**Staphylococcus aureus SAOUHSC_02910, Uncharacterized protein [Q2FV29]**

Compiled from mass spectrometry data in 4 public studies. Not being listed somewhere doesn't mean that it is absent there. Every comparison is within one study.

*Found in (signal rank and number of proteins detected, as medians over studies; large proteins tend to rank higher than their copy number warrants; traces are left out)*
- cultured cells	#950 of 1500 (2 studies, 860 to 1000)

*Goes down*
- Staphylococcus aureus USA300 JE2 strains grown in Mueller-Hinton broth; monensin-resistant mutant 4 vs susceptible parent strain: 1.3× (n=2)
- Staphylococcus aureus NCTC 8325 cultures in stationary growth phase; 3.13 µM I16 vs DMSO, stationary phase: quantified only in DMSO stationary (n=3)